# Methyl 4-hydroxybenzoate sulfate

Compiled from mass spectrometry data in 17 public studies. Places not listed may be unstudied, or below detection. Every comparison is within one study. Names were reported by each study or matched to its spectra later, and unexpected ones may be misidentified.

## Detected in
• blood plasma (Homo sapiens); 9 studies
• blood serum (Homo sapiens); 2 studies
• urine (Homo sapiens); 2 studies
• blood serum (Homo sapiens with Plasmodium falciparum); 1 study
• blood plasma (Mus musculus); 1 study
• blood serum (Mus musculus); 1 study
• heart (Mus musculus); 1 study
• colon mucosa (Mus musculus); 1 study
• right ventricle (Rattus norvegicus); 1 study
• blood plasma (Rattus norvegicus); 1 study